## VIT_00s0199g00170 cysteine desulfurase, Vitis vinifera

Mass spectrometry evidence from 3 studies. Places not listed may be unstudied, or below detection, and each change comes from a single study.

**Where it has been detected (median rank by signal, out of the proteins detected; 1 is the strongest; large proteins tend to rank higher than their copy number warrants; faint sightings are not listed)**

- leaf (Vitis vinifera with Grapevine red blotch virus)	no. 400 of 3000 (1 study)
- leaf	no. 420 of 2900 (1 study)
- berry skin (Vitis vinifera with Vitis labrusca)	no. 240 of 820 (1 study)
- berry skin	no. 290 of 1000 (1 study)
- berry skin (Vitis vinifera with Vitis berlandieri with Vitis riparia)	no. 350 of 1000 (1 study)
- leaf petiole (Vitis vinifera with Grapevine red blotch virus)	no. 750 of 4000 (1 study)
- young leaf	no. 640 of 2400 (1 study)
- young leaf (Vitis vinifera with Grapevine red blotch virus)	no. 680 of 2400 (1 study)
- leaf petiole	no. 870 of 3900 (1 study)

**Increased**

- post-veraison vs pre-veraison — berry mesocarp of Niagara Rosada grapevine — 1.8× (n=3)